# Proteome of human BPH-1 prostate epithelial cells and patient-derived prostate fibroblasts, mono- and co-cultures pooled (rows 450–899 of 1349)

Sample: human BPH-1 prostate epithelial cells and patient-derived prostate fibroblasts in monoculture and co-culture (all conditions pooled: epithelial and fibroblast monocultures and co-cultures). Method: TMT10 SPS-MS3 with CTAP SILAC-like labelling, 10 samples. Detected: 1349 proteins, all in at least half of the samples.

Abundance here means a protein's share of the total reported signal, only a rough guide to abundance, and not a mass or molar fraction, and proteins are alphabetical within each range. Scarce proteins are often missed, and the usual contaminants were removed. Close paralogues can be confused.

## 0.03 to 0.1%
AARS1
ACTG2/ACTC1/ACTA2/…
ADSS2
AKR1C1/AKR1C2
ALDH18A1
ANXA8L1
ARL6IP5
ATP5IF1
BCAP31
BLVRB
CAST
CDK4/CDK5/CDK1/…
CLIC4
COL6A1
COPE
COX5A
COX6C
DLST
DPP7
DUT
EHD1
EIF1/EIF1B
EIF3A
ELAVL1
EMD
ERP29
GDI1
GNAS
H1-0
HDGF
HGF
HLA-C
HNRNPH3
HSD17B10
IMMT
IPO5
LGALS1
LMAN2
LMNB1
NACA
NARS1
NES
NQO1
PDCD6IP
PDLIM1
PGRMC2
PLAT
PLAU
PLD3
PSMA3
PSMA4
PSMA5
PSMB6
RAB6A/RAB6B
RARS1
RBMX/RBMXL1
RPL10A
RPL23A
RPL27A
RPL36
RPL7A
RPS26/RPS26P11
RUVBL2
S100A4
SARS1
SEC13
SGSH
SNCA
SNRPD2
SNRPE
STT3A
TBCA
TCP1
TMED9
TPM1
TRIM28
UGDH
UQCRC2
UQCRFS1/UQCRFS1P1
VAMP3/VAMP2

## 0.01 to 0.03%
ABCE1
ACAA2
ACAT2
ACO2
ACP2
ACTR2
ADAMTS1
AGA
AIFM1
AK2
ALYREF
AP2M1
APMAP
ARHGAP1
ARL8B/ARL8A
ARPC1B
ARPC2
ARPC3
ARPC5
ATAD3A
ATL3
ATP2B1/ATP2B3
ATP5F1C
ATP5MG
ATP5PF
ATP6AP1
ATP6V0D1
ATP6V1B2
BAG2
BOLA2
BSG
C1QBP
CAMK2D
CAPZA2
CAT
CAV2
CBX3
CCDC158
CCN1
CCN2
CD47
CD81
CD99
CDC42
CFL2
CKB
CLDN1
CLEC3B
CLTB
CMPK1
CNDP2
CNN3
COL12A1
COPB2
COPS5
COPS8
COPZ1
COX6B1
CPNE1
CRYZ
CS
CTNND1
CTTN
CUTA
CYB5B
CYC1
CYGB
DAD1
DBI
DBN1
DBNL
DCTN1
DCTN2
DDB1
DDX3X/DDX3Y
DDX5
DHCR7
DHRS7
DHX15
DLD
DNAJB1
DNM3/DNM1/DNM2
DNPEP
DPP3
DPYSL3
ECH1
ECHS1
EEA1
EEF1E1
EFTUD2
EIF2S2
EIF3C/EIF3CL
EIF3E
EIF3F
EIF3K
EIF3L
EIF3M
EIF4A3
EIF4G1
ERLIN2/ERLIN1
ESD
ESYT1
FABP5
FAF2
FARSA
FARSB
FBL
FDPS
FEN1
FH
FKBP11
FKBP3
FKBP9
FUBP1
G3BP1
GART
GCN1
GLS
GM2A
GNAI2
GNG12
GPNMB
GRHPR
GRN
GSS
GSTK1
H2AX
HM13
HMGB1/HMGB1P1
HMGN2
HNRNPDL
HNRNPH2
HNRNPR
HNRNPUL1
HNRNPUL2
HSD11B1
HSPH1
IGF2BP2
IGFBP7
IKBIP
IL13RA2
IMPDH2
IPO4
IPO7
ITGA2
ITGA6
ITGB4
KARS1
KIF5B
KTN1
LAP3
LGALS3BP
LIMS1
LRPPRC
LSM8
LTA4H
LUC7L2/LUC7L
LXN
MAN2B1
MAPK1
MAPK3
MARS1
MAT2A
ME1
MGST3
MLEC
MMP1
MOGS
MRPL12
MYDGF
MYH10
MYLK
MYOF
NANS
NAPA
NASP
NDUFB10
NDUFS2
NIBAN2
NNMT
NOP56
NOP58
NPC2
NSFL1C
OCIAD2
OLA1
OXSR1
PA2G4
PABPN1
PAICS
PALLD
PARP1
PARVA
PCBP2
PCMT1
PCYOX1
PDCD5
PDLIM5
PDLIM7
PDXK
PEPD
PFKL
PFKP
PGLS
PGM1
PGM3
PHPT1
PICALM/SNAP91
PLOD1
PLOD2
PLP2
PML
PPA1
PPIH
PPME1
PPP2CA/PPP2CB
PPT1
PRDX4
PRKACA/PRKACB
PRKAR2A
PRKAR2B
PSMA2
PSMA6
PSMB2
PSMB3
PSMB4
PSMC1
PSMC2
PSMC5
PSMD1
PSMD11
PSMD14
PSMD2
PSMD3
PSME3
PXN
RAB10
RAB14
RAB23
RAB2A/RAB2B
RAD23B
RALA/RALB
RBBP4
RBM8A
RCN2
RO60
RPL10
RPL18A
RPL24
RPL27
RPL34
RPL37
RPL38
RPS15
RPS27L/RPS27
RPS7
RRAS/RRAS2
RSU1
RTCB
RUVBL1
SAR1A
SCP2
SCPEP1
SDCBP
SDHB
SEC23A
SEC61A1/SEC61A2
SEC61G
SERBP1
SET/SETSIP
SF3B1
SFXN1
SH3BGRL
SHMT2
SLC1A5
SLC25A24
SLC25A3
SLC25A5
SNRNP200
SNRPD3
SNRPG/SNRPGP15
SNU13
SNX3
SNX6
SPARC
SRI
SRP14
SRRT
SRSF6/SRSF4
SSB
SSBP1
SSR1
SSRP1
STAT1
STOML2
SUB1
SYNGR2
TECR
TFG
TFRC
TIMP1
TIMP3
TMED10
TMEM43
TMX1
TMX3
TNPO1
TOMM6
TOR1AIP1
TPT1
TRAP1
TRIM25
TRIM29
TXNL1
UBE2D3/UBE2D2
UBQLN1/UBQLN4/UBQLN2
UCHL3
UFL1
UGGT1
UPF1
USO1
USP5
VARS1
VPS29
WNT5A
YARS1
YBX1
YWHAB
YWHAH

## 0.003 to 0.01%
ACOT7
ACP1
ACTR1A
CARS1
CHCHD3
CNPY2
CTHRC1
DECR1
DEK
DLAT
EIF2S3/EIF2S3B
EPB41L2
ETHE1
FAM114A1
FKBP2
GET3
GGH
GNA11/GNAZ/GNA14/…
GSR
HSD17B4
HTRA1
IARS1
ITGAV
LONP1
MTAP
NDUFA13
PDLIM4
PSMB7
PTGR1
PYGB
PYGL
QARS1
RNPEP
RPL36A
SF1
SNRPA1
TARDBP
TPBG
TXNDC12
UQCRB
VPS26A